XP_005657399.1 (RNA-binding protein EWS isoform X11) in Sus scrofa

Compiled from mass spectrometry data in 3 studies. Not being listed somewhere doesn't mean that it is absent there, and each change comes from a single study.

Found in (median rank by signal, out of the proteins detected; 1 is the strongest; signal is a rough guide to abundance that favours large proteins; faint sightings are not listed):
muscle satellite cells | rank 790 of 2700 (1 study)
heart | rank 1000 of 1700 (1 study)
skeletal muscle (thigh) | rank 1200 of 1700 (1 study)
skeletal muscle | rank 1400 of 2100 (1 study)